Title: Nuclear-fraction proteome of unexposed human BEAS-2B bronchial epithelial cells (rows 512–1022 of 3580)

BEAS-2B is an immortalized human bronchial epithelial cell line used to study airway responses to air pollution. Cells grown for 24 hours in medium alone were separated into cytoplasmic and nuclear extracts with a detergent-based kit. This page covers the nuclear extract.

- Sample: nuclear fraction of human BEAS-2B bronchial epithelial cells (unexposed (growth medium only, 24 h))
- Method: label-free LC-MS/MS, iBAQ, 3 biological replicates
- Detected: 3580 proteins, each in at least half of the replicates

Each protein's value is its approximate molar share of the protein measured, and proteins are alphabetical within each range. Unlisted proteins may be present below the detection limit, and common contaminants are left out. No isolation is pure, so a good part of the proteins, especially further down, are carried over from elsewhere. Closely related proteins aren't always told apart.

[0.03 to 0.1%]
gene	usual_location
ACTR1A	cytoplasm and cytoskeleton
ANLN	nucleus and cytoplasm
ATP5MF	mitochondrion
BIN1	nucleus and cytoplasm
CCT4	cytoplasm and melanosome
CKAP4	endoplasmic reticulum and cell membrane
CLIC1	nucleus and cytoplasm
CORO1A	cytoplasm and cytoskeleton
COX4I1	mitochondrion
CSTF1	nucleus
CTBP2	nucleus and synapse
EIF3H	cytoplasm
ELAVL1	cytoplasm and nucleus
FDFT1	endoplasmic reticulum
KCTD12	presynaptic cell membrane and postsynaptic cell membrane
LYAR	nucleus and nucleolus
NUP62	nucleus and nuclear pore complex
PCBP1	nucleus and cytoplasm
PHB2	mitochondrion and cytoplasm
POLE3	nucleus
POLR1C	nucleus and nucleolus
PSME3	nucleus and cytoplasm
RAB6A	Golgi and cytoplasmic vesicle
RBM10	nucleus
RBM4	nucleus and nucleolus
RFC3	nucleus
RFC5	nucleus
RNF20	nucleus
RPA1	nucleus and pml body
RRBP1	endoplasmic reticulum
RRP1B	nucleus and nucleolus
SARS1	cytoplasm and nucleus
SEC11A	endoplasmic reticulum
SMCHD1	chromosome
SMU1	cytoplasm and nucleus
SNRNP40	nucleus
SP1	nucleus and cytoplasm
SUN2	nucleus and endosome membrane
THRAP3	nucleus and nucleoplasm
TMA16	nucleus
TMEM109	nucleus and endoplasmic reticulum
TPM4	cytoplasm and cytoskeleton
WDR5	nucleus

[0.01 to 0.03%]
gene	usual_location
AATF	nucleus and nucleolus
ABCD3	peroxisome
ABCF1	cytoplasm and nucleus
ABCF2	
ABI1	cytoplasm and nucleus
ACSL3	mitochondrion and peroxisome
ADAR	cytoplasm and nucleus
ADD1	cytoplasm and cytoskeleton
ADD3	cytoplasm and cytoskeleton
ADNP	nucleus and chromosome
AGPS	peroxisome
AHNAK2	nucleus
AIFM1	mitochondrion and cytoplasm
ALYREF	nucleus and cytoplasm
ANAPC7	cytoplasm and cytoskeleton
ANP32E	cytoplasm and nucleus
ANPEP	cell membrane
ANXA6	cytoplasm and melanosome
AP2A2	cell membrane and membrane
AP2M1	cell membrane and membrane
ARF4	Golgi and membrane
ARF6	cytoplasm and cytosol
ARFGAP2	cytoplasm and Golgi
ARID1A	nucleus
ARPC1B	cytoplasm and cytoskeleton
ASF1A	nucleus and chromosome
ASH2L	nucleus
ATAD3A	mitochondrion
ATIC	cytoplasm and cytosol
ATP5F1C	mitochondrion
BAIAP2	cytoplasm and membrane
BCAP31	endoplasmic reticulum
BCLAF1	cytoplasm and nucleus
BRD3	nucleus and chromosome
BRD4	nucleus and chromosome
BZW1	
BZW2	cytoplasm
CACYBP	nucleus and cytoplasm
CALR	endoplasmic reticulum and cytoplasm
CALU	endoplasmic reticulum and Golgi
CAMK2D	cell membrane and sarcolemma
CAP1	cell membrane
CAPNS1	cytoplasm and cell membrane
CAPZA2	
CBX5	nucleus and chromosome
CCDC124	cytoplasm and cytoskeleton
CCNB1	cytoplasm and nucleus
CDC16	cytoplasm and cytoskeleton
CDC37	cytoplasm
CDC73	nucleus
CDK2	cytoplasm and cytoskeleton
CDK7	nucleus and cytoplasm
CDK9	nucleus and cytoplasm
CDKN2AIP	nucleus and nucleoplasm
CELF1	nucleus and cytoplasm
CFAP20	nucleus and cytoplasm
CFL2	nucleus and cytoplasm
CHAF1A	nucleus
CHAF1B	nucleus and cytoplasm
CHAMP1	nucleus and chromosome
CHERP	cytoplasm and perinuclear region
CHRAC1	nucleus
CKAP5	cytoplasm and cytoskeleton
CKMT1A	mitochondrion
CLINT1	cytoplasm and perinuclear region
CMAS	nucleus
CMSS1	
CNOT7	nucleus and cytoplasm
COIL	nucleus and cajal body
COL1A1	secreted and extracellular space
COLGALT1	endoplasmic reticulum
COPZ1	cytoplasm and Golgi
CPSF1	nucleus and nucleoplasm
CPSF3	nucleus
CRNKL1	nucleus
CROCC	cytoplasm and cytoskeleton
CSE1L	cytoplasm and nucleus
CSNK1A1/CSNK1A1L	cytoplasm and cytoskeleton
CSNK2B	nucleus
CSRP2	nucleus
CSTF2T	nucleus
CTNNBL1	nucleus and cytoplasm
CTSD	lysosome and melanosome
CUL1	
CUL3	nucleus and Golgi
CYB5B	mitochondrion
CYCS	mitochondrion
CYFIP1	cytoplasm and perinuclear region
DARS1	cytoplasm and cytosol
DBNL	cytoplasm and cytoskeleton
DCTN1	cytoplasm and cytoskeleton
DDB1	cytoplasm and nucleus
DDX19A	cytoplasm and nucleus
DDX24	cytoplasm and nucleus
DDX27	nucleus and nucleolus
DECR1	mitochondrion
DHCR24	endoplasmic reticulum and Golgi
DHCR7	endoplasmic reticulum
DIMT1	nucleus and nucleoplasm
DIS3	cytoplasm and nucleus
DLD	mitochondrion and nucleus
DLGAP5	nucleus and cytoplasm
DNAJA1	membrane and cytoplasm
DNAJA2	membrane
DRAP1	nucleus
DRG1	nucleus and cytoplasm
DSTN	
DYNLT1	Golgi and cytoplasm
EBNA1BP2	nucleus and nucleolus
ECH1	mitochondrion and peroxisome
EHD1	recycling endosome membrane and early endosome membrane
EIF2AK2	cytoplasm and nucleus
EIF3D	cytoplasm
EIF3G	cytoplasm and nucleus
EIF3M	cytoplasm
EIF4B	
EIF4G2	
EIF5	cytoplasm
EIF5B	cytoplasm
ELOB	nucleus
ELOC	nucleus
EPS15L1	cell membrane and nucleus
ERH	nucleus
EXOSC10	cytoplasm and nucleus
EXOSC6	cytoplasm and nucleus
EXOSC7	nucleus and nucleolus
EXOSC8	cytoplasm and nucleus
EXOSC9	cytoplasm and nucleus
FBL	nucleus and nucleolus
FERMT2	cytoplasm and cell cortex
FKBP4	cytoplasm and cytosol
FMR1	cytoplasm and cytoplasmic ribonucleoprotein granule
FRG1	nucleus and cajal body
FTSJ3	nucleus and nucleolus
FXR1	cytoplasm and cytoplasmic ribonucleoprotein granule
G3BP2	cytoplasm and stress granule
GANAB	endoplasmic reticulum and Golgi
GATAD2A	nucleus and chromosome
GIPC1	cytoplasm and membrane
GLYR1	nucleus and chromosome
GNAI2	cytoplasm and cytoskeleton
GNAS	cell membrane and apical cell membrane
GNL3	nucleus and nucleolus
GRWD1	nucleus and nucleolus
GTF2F1	nucleus
GTF2H4	nucleus
GTF3C3	nucleus
GTF3C4	nucleus
H2AZ2/H2AZ1	nucleus and chromosome
HACD3	endoplasmic reticulum
HADH	mitochondrion
HADHB	mitochondrion and endoplasmic reticulum
HBS1L	cytoplasm
HDGFL2	nucleus and cytoplasm
HK1	mitochondrion and cytoplasm
HLA-A	cell membrane and endoplasmic reticulum
HMGN5	nucleus
HNRNPH2	nucleus and nucleoplasm
HNRNPUL1	nucleus
HNRNPUL2	nucleus
HSPH1	cytoplasm
HTATSF1	nucleus and chromosome
HYOU1	endoplasmic reticulum
IFITM3	cell membrane and late endosome membrane
IGF2BP2	nucleus and cytoplasm
IGF2BP3	nucleus and cytoplasm
IK	nucleus and nucleoplasm
IKBIP	endoplasmic reticulum
IMMT	mitochondrion
IMP3	nucleus and nucleolus
INTS3	nucleus and cytoplasm
IPO7	cytoplasm and nucleus
IST1	cytoplasmic vesicle and cytoplasm
KANK2	cytoplasm and mitochondrion
KDM1A	nucleus and chromosome
KIF11	cytoplasm and cytoskeleton
KIF22	nucleus and cytoplasm
KIF23	nucleus and cytoplasm
KIF2A	cytoplasm and cytoskeleton
KIF2C	cytoplasm and cytoskeleton
KIF5B	cytoplasm and cytoskeleton
KIFC1	nucleus and cytoplasm
KIN	nucleus and cytoplasm
KPNA3	cytoplasm and nucleus
KRR1	nucleus and nucleolus
KTN1	endoplasmic reticulum
LBR	nucleus and endoplasmic reticulum
LIG3	mitochondrion and nucleus
LIMA1	cytoplasm and cell junction
LONP1	mitochondrion
LRPPRC	mitochondrion and nucleus
LRWD1	nucleus and chromosome
LSM12	cytoplasm
LSM14B	cytoplasm and cytoplasmic ribonucleoprotein granule
LSM8	nucleus
LUC7L	
LUC7L2	nucleus and nucleoplasm
MAD1L1	nucleus and chromosome
MAGT1	cell membrane and endoplasmic reticulum
MANF	secreted and endoplasmic reticulum
MAP1B	cytoplasm and cytoskeleton
MAPK1	cytoplasm and cytoskeleton
MDC1	nucleus and chromosome
MDH1	cytoplasm and cytosol
MECP2	nucleus
MED4	nucleus
MESD	endoplasmic reticulum
MFAP1	nucleus
MGST3	mitochondrion
MLEC	endoplasmic reticulum
MPG	cytoplasm and mitochondrion
MPRIP	cytoplasm and cytoskeleton
MRFAP1	nucleus and cytoplasm
MRTO4	nucleus and nucleolus
MSH6	nucleus and chromosome
MTDH	endoplasmic reticulum and nucleus
MYL1/MYL3	
MYO1C	cytoplasm and nucleus
NAA10	cytoplasm and nucleus
NAA15	cytoplasm and nucleus
NACA	cytoplasm and nucleus
NACC1	nucleus and cytoplasm
NAP1L4	nucleus and cytoplasm
NAPA	cell membrane
NAT10	nucleus and nucleolus
NBN	nucleus and chromosome
NCAPD2	nucleus and cytoplasm
NCAPG	nucleus and cytoplasm
NCAPH	nucleus and cytoplasm
NCBP1	nucleus and cytoplasm
NCKAP1	cell membrane and cell projection
NDC80	nucleus and chromosome
NDUFA9	mitochondrion
NDUFS1	mitochondrion
NDUFS3	mitochondrion
NELFE	nucleus and chromosome
NFIB	nucleus
NFIC	nucleus
NFYC	nucleus
NGDN	nucleus and nucleolus
NHERF1	cytoplasm and apical cell membrane
NIBAN2	cytoplasm and cytosol
NIFK	nucleus and nucleolus
NME1	cytoplasm and nucleus
NMT1	cytoplasm and cytosol
NOC4L	nucleus and nucleolus
NOL7	nucleus and nucleolus
NOP2	nucleus and nucleolus
NOP53	nucleus and nucleolus
NPLOC4	cytoplasm and cytosol
NQO1	cytoplasm and cytosol
NRF1	nucleus
NUCKS1	nucleus and chromosome
NUDC	cytoplasm and cytoskeleton
NUP133	nucleus and nuclear pore complex
NUP37	chromosome and centromere
NUP54	nucleus and nuclear pore complex
NUP93	nucleus and nuclear pore complex
NXF1	nucleus and nucleoplasm
OGT	nucleus and cytoplasm
OLA1	cytoplasm and nucleus
ORC2	nucleus
PAF1	nucleus
PAFAH1B1	cytoplasm and cytoskeleton
PAICS	
PBRM1	nucleus
PDCD10	cytoplasm and Golgi
PDS5B	nucleus
PEG10	extracellular vesicle membrane and cytoplasm
PELO	cytoplasm
PELP1	nucleus and nucleolus
PES1	nucleus and nucleolus
PFN1	cytoplasm and cytoskeleton
PGAM1	
PGD	cytoplasm
PHF6	nucleus and nucleolus
PICALM	cell membrane and membrane
PIGU	endoplasmic reticulum
PLCB3	cytoplasm and membrane
PLOD1	rough endoplasmic reticulum membrane
PLOD2	rough endoplasmic reticulum membrane
PLRG1	nucleus
POLR1E	nucleus and nucleolus
POLR1F	nucleus and nucleolus
POLR2C	nucleus
POLR2H	nucleus and nucleolus
PPIE	nucleus
PPP1CC	cytoplasm and nucleus
PPP1R10	nucleus and chromosome
PPP1R12A	cytoplasm and cytoskeleton
PPP1R18	cytoplasm and cytoskeleton
PPP1R8	nucleus and cytoplasm
PPP2CA/PPP2CB	cytoplasm and nucleus
PPWD1	nucleus
PRC1	nucleus and cytoplasm
PRCC	nucleus
PRDX1	cytoplasm and melanosome
PRDX2	cytoplasm
PRDX6	cytoplasm and lysosome
PRKACA	cytoplasm and cell membrane
PRKAR2A	cytoplasm and cell membrane
PRPF3	nucleus
PRPF31	nucleus and cajal body
PRPF4	nucleus
PSMA3	cytoplasm and nucleus
PSMA4	cytoplasm and nucleus
PSMA6	cytoplasm and nucleus
PSMB1	cytoplasm and nucleus
PSMB2	cytoplasm and nucleus
PSMB3	cytoplasm and nucleus
PSMB4	cytoplasm and nucleus
PSMB6	cytoplasm and nucleus
PSMC2	cytoplasm
PSME1	
PSME2	
PTMS	
PURA	nucleus
PWP2	nucleus and nucleolus
RAB11B/RAB11A	recycling endosome membrane and cytoplasmic vesicle
RAB13	cell membrane and cytoplasmic vesicle membrane
RAB1B	cytoplasm and membrane
RAB29	cell membrane and cytoplasm
RAB5C	cell membrane and early endosome membrane
RAB7A	cytoplasmic vesicle and phagosome membrane
RACGAP1	nucleus and cytoplasm
RAD23B	nucleus and cytoplasm
RALA	cell membrane and cleavage furrow
RALY	nucleus
RANBP2	nucleus and nuclear pore complex
RARS1	cytoplasm and cytosol
RBBP7	nucleus
RBM12	nucleus
RBM17	nucleus
RBM27	cytoplasm and nucleus
RBMX	nucleus
RCN1	endoplasmic reticulum
RER1	Golgi
RFC1	nucleus
RIF1	nucleus and chromosome
RING1	nucleus
RIOX2	nucleus and nucleolus
RLIG1	
RNF40	nucleus
RNH1	cytoplasm and nucleus
RNPS1	nucleus and cytoplasm
RPL12	cytoplasm
RPL18A	cytoplasm
RPL28	cytoplasm
RPP30	nucleus and nucleolus
RPS11	cytoplasm and nucleus
RPS13	cytoplasm and nucleus
RPS15A	cytoplasm and nucleus
RPS2	cytoplasm and nucleus
RPS27	cytoplasm and nucleus
RSRC2	
S100A6	nucleus and cytoplasm
SAFB	nucleus
SAMD1	nucleus and chromosome
SBDS	cytoplasm and nucleus
SCAF4	nucleus
SCAF8	nucleus
SCAMP1	Golgi and recycling endosome membrane
SDAD1	nucleus and nucleolus
SEC31A	cytoplasm and cytoplasmic vesicle
SEC61A1	endoplasmic reticulum
SEC61B	endoplasmic reticulum
SEC61G	endoplasmic reticulum
SENP3	nucleus and nucleolus
SERBP1	cytoplasm and nucleus
SFN	cytoplasm and nucleus
SH3BGRL3	cytoplasm and cytosol
SH3GL1	cytoplasm and early endosome membrane
SHMT1	cytoplasm
SIN3A	nucleus and nucleolus
SLC16A3	cell membrane and basolateral cell membrane
SLC25A1	mitochondrion
SLC25A11	mitochondrion
SLC2A1	cell membrane and melanosome
SLC33A1	endoplasmic reticulum
SLC3A2	apical cell membrane and cell membrane
SMAD4	cytoplasm and nucleus
SMARCC1	nucleus and cytoplasm
SMARCD1	nucleus
SMARCD2	nucleus
SNRNP27	nucleus
SNRPA1	nucleus
SNX2	early endosome membrane and cell projection
SPC24	nucleus and chromosome
SQOR	mitochondrion
SRP14	cytoplasm
SRP72	cytoplasm and endoplasmic reticulum
SRP9	cytoplasm
SRPRB	endoplasmic reticulum
SRRM2	nucleus
SRSF3	nucleus and cytoplasm
SSRP1	nucleus and nucleolus
ST13/ST13P5	cytoplasm
STAG2	nucleus and chromosome
STIP1	cytoplasm and nucleus
STK24	cytoplasm and nucleus
STOML2	cell membrane and mitochondrion
STT3B	endoplasmic reticulum
SUPT5H	nucleus
SYMPK	cytoplasm and cytoskeleton
TAGLN2	
TALDO1	nucleus and cytoplasm
TBL1XR1	nucleus
TBL3	nucleus and nucleolus
TCEA1	nucleus
TERF2IP	nucleus and cytoplasm
TGM2	cytoplasm and cytosol
THOC1	nucleus and nucleoplasm
THOC2	nucleus and cytoplasm
TIAL1	nucleus and cytoplasm
TJP1	cell membrane and cell junction
TMED10	endoplasmic reticulum and Golgi
TMED9	endoplasmic reticulum and Golgi
TMEM33	endoplasmic reticulum and melanosome
TMEM97	rough endoplasmic reticulum membrane and nucleus
TNKS1BP1	nucleus and cytoplasm
TOMM22	mitochondrion
TOP2B	nucleus and nucleolus
TOX4	nucleus and chromosome
TP53	cytoplasm and nucleus
TP53BP1	nucleus and chromosome
TPM3	cytoplasm and cytoskeleton
TPX2	nucleus and cytoplasm
TRA2A	nucleus
TRAM1	endoplasmic reticulum
TRIM25	cytoplasm and stress granule
TRIP10	cytoplasm and cytoskeleton
TRIP12	nucleus and nucleoplasm
TSFM	mitochondrion
TUBG1/TUBG2	cytoplasm and cytoskeleton
TUFM	mitochondrion
TXLNA	
U2SURP	nucleus
UACA	nucleus and cytoplasm
UBA1	cytoplasm and mitochondrion
UBP1	nucleus
UFD1	nucleus and cytoplasm
UPF1	cytoplasm and p-body
UQCRC1	mitochondrion
UQCRFS1/UQCRFS1P1	mitochondrion
USP48	cytoplasm and nucleus
VAMP3	early endosome membrane and recycling endosome membrane
VCL	cell membrane and cell junction
VDAC2	mitochondrion and membrane
VDAC3	mitochondrion and membrane
VMA21	endoplasmic reticulum and cytoplasmic vesicle
WAPL	nucleus and chromosome
WASF2	cytoplasm and cytoskeleton
WDHD1	nucleus and nucleoplasm
WDR1	cytoplasm and cytoskeleton
WDR3	nucleus and nucleolus
WDR36	nucleus and nucleolus
WDR82	nucleus and chromosome
WTAP	nucleus and nucleoplasm
XAB2	nucleus
YBX3	cytoplasm and nucleus
YTHDF3	cytoplasm and cytosol
YWHAH	
ZC3H15	cytoplasm and nucleus
ZFR	nucleus and cytoplasm
ZNF148	nucleus
ZNF207	nucleus and chromosome
ZNF593	nucleus and nucleolus
ZRANB2	nucleus